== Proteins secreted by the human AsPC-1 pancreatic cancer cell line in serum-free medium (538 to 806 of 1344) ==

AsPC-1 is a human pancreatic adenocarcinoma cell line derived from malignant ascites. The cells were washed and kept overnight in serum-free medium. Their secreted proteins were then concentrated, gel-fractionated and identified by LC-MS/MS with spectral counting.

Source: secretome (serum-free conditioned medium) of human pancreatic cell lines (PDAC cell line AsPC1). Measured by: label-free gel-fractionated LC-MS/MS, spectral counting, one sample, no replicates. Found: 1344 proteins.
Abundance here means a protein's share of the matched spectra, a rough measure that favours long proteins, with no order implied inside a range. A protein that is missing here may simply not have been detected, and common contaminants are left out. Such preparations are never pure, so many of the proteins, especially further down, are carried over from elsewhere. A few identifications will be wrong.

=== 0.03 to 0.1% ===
ALDH3A1/ALDH3B2 [P30838]
APEH [P13798]
CALB2/CALB1 [P22676]
CEACAM5 [P06731]
CFH [P08603]
CSE1L [P55060]
DDT/DDTL [P30046]
DPP7 [Q9UHL4]
DSTN [P60981]
GALC [P54803]
GFUS [Q13630]
HNRNPC/HNRNPCL4/HNRNPCL1/… [P07910]
IMPA1 [P29218]
METRNL [Q641Q3]
MTAP [Q13126]
NUTF2 [P61970]
PEPD [P12955]
PNLIP [P16233]
PPP2R1A [P30153]
PSME1 [Q06323]
RBMX/RBMXL2/RBMXL3 [P38159]
RHOA [P61586]
S100A10 [P60903]
SERBP1 [Q8NC51]
SLPI [P03973]
TJP2 [Q9UDY2]
TSPAN8 [P19075]

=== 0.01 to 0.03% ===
ACO1/PDE2A [P21399]
ADAM10 [O14672]
ADAM19 [Q9H013]
ADGRG6 [Q86SQ4]
ADSS2 [P30520]
AFM [P43652]
AK1/AK5 [P00568]
AK2 [P54819]
AKR1C1 [Q04828]
ALDH9A1 [P49189]
AMIGO2 [Q86SJ2]
ANP32B [Q92688]
AP2B1 [P63010]
ARCN1 [P48444]
ARHGAP1 [Q07960]
ARPC4 [P59998]
ARRDC1 [Q8N5I2]
ARSA [P15289]
ASS1 [P00966]
ATIC [P31939]
ATP1A1/ATP1A3/ATP1A2/… [P05023]
ATP6AP1 [Q15904]
AVP/OXT [P01185]
B3GAT3/ZBTB32/LZTS2 [O94766]
B4GALT1 [P15291]
BAIAP2L1 [Q9UHR4]
BLVRA [P53004]
BOLA2 [Q9H3K6]
BROX [Q5VW32]
BSG [P35613]
C11orf54 [Q9H0W9]
C1QTNF3 [Q9BXJ4]
CALU [O43852]
CAPNS1 [P04632]
CARHSP1 [Q9Y2V2]
CCT6A [P40227]
CD46 [P15529]
CD59 [P13987]
CD63 [P08962]
CD81 [P60033]
CDA [P32320]
CFI [P05156]
CHST4/CHST5 [Q8NCG5]
CKMT1A [P12532]
CLEC3B [P05452]
CLIC4 [Q9Y696]
CLTA [P09496]
CLTB [P09497]
CNBP [P62633]
CNPY2 [Q9Y2B0]
COL11A1 [P12107]
COL5A1 [P20908]
COPA [P53621]
COPB1 [P53618]
COPB2 [P35606]
COPE [O14579]
COPG1 [Q9Y678]
CRIP1 [P50238]
CRYZ [Q08257]
CSRP1 [P21291]
CUL4B [Q13620]
CXCL16 [Q9H2A7]
CYCS [P99999]
CYFIP1 [Q7L576]
CYRIB [Q9NUQ9]
DCBLD2 [Q96PD2]
DCTPP1 [Q9H773]
DNAJC3 [Q13217]
DNASE2 [O00115]
DPYSL3 [Q14195]
DYNLL2 [Q96FJ2]
EEF1B2 [P24534]
EEF1D [P29692]
EFNA5 [P52803]
EFNB2 [P52799]
EIF2S3/EIF2S3B [P41091]
EIF3C [Q99613]
EIF4H [Q15056]
EIF6 [P56537]
EML4 [Q9HC35]
ERH [P84090]
ERP29 [P30040]
ETF1 [P62495]
FABP3 [P05413]
FAM234A [Q9H0X4]
FGFBP1 [Q14512]
FH [P07954]
FKBP1A [P62942]
FKBP2 [P26885]
FKBP3 [Q00688]
FUCA1 [P04066]
FUCA2 [Q9BTY2]
FUS [P35637]
GALNS [P34059]
GALNT1 [Q10472]
GALNT2/GALNT4 [Q10471]
GGCT [O75223]
GLB1 [P16278]
GLUD1/GLUD2 [P00367]
GM2A [P17900]
GNB1 [P62873]
GOT2 [P00505]
H2AC14/H2AC12/H2AJ/… [Q99878]
HAGH [Q16775]
HINT1 [P49773]
HLA-C [P10321]
HNRNPAB [Q99729]
HNRNPD [Q14103]
HSPA13 [P48723]
IARS1 [P41252]
IDS [P22304]
IGF2 [P01344]
IPO7 [O95373]
ISG15 [P05161]
ISOC1 [Q96CN7]
ITGB4 [P16144]
ITPA [Q9BY32]
JAKMIP3 [Q5VZ66]
KHSRP [Q92945]
KLK8 [O60259]
LGALS1 [P09382]
LMNB1 [P20700]
LRRFIP1/LRRFIP2 [Q32MZ4]
LTBP1 [Q14766]
LYPD3 [O95274]
MAGOHB [Q96A72]
MAN1B1/ZNF862 [Q9UKM7]
MANSC1 [Q9H8J5]
MAP2K1 [Q02750]
MAP4 [P27816]
MAPK1 [P28482]
MAT2B [Q9NZL9]
MBTPS1 [Q14703]
MGAT1 [P26572]
MIF [P14174]
MRC2 [Q9UBG0]
MTHFD1 [P11586]
MUC17 [Q685J3]
MYL12A/MYL12B [P19105]
NAGA [P17050]
NAMPT [P43490]
NAP1L4 [Q99733]
NCAM1 [P13591]
NCR3LG1 [Q68D85]
NT5DC1 [Q5TFE4]
NUMA1 [Q14980]
OAF [Q86UD1]
OPLAH [O14841]
PCMT1 [P22061]
PDIA6 [Q15084]
PDLIM5 [Q96HC4]
PFAS [O15067]
PGM1 [P36871]
PGRMC1 [O00264]
PLTP [P55058]
PODXL [O00592]
PPP2CA [P67775]
PRAP1 [Q96NZ9]
PRDX3 [P30048]
PRDX5 [P30044]
PROS1 [P07225]
PSMB6 [P28072]
PSMD1 [Q99460]
PTGES3 [Q15185]
QSOX2 [Q6ZRP7]
RAB1A [P62820]
RAB2A [P61019]
RAB7A [P51149]
RAC1 [P63000]
RACK1 [P63244]
RALB [P11234]
RBBP4 [Q09028]
RBM3 [P98179]
RBM8A [Q9Y5S9]
RCN1 [Q15293]
RNPEP [Q9H4A4]
RO60 [P10155]
RPL27 [P61353]
RPL30 [P62888]
RPL5 [P46777]
RPS11 [P62280]
RPS12 [P25398]
RPS16 [P62249]
RPS18 [P62269]
RPS3 [P23396]
RPS4X [P62701]
RPS8 [P62241]
RPSA [P08865]
RRBP1/NIN [Q9P2E9]
RUVBL1 [Q9Y265]
SBDS [Q9Y3A5]
SCRN1 [Q12765]
SELENBP1 [Q13228]
SEMA4G [Q9NTN9]
SEMA7A [O75326]
SEPTIN7/SEPTIN14 [Q16181]
SERINC5 [Q86VE9]
SERPINA3 [P01011]
SERPINB9 [P50453]
SFPQ [P23246]
SGSH [P51688]
SH3BGRL [O75368]
SH3BGRL3 [Q9H299]
SKP1 [P63208]
SLC3A2 [P08195]
SMC3 [Q9UQE7]
SNRPD2 [P62316]
SNX12 [Q9UMY4]
SORD [Q00796]
SPARC [P09486]
SRI [P30626]
SSB [P05455]
ST13/ST13P5/ST13P4 [P50502]
STAM [Q92783]
STRAP [Q9Y3F4]
TATDN1 [Q6P1N9]
TFF2 [Q03403]
TGFB1 [P01137]
THBS4 [P35443]
TNC [P24821]
TNFRSF21 [O75509]
TNPO1 [Q92973]
TOR4A [Q9NXH8]
TPD52L2 [O43399]
TPM1 [P09493]
TSPAN1 [O60635]
TWF1 [Q12792]
TWSG1 [Q9GZX9]
TXNDC17 [Q9BRA2]
TXNDC5 [Q8NBS9]
UBA6 [A0AVT1]
UBE2L3 [P68036]
UCHL1 [P09936]
UCHL3 [P15374]
UFC1 [Q9Y3C8]
UGDH [O60701]
USO1/GNAO1/DENND4C [O60763]
VEGFA [P15692]
VPS28 [Q9UK41]
VPS35 [Q96QK1]
XPO1 [O14980]
XRCC6 [P12956]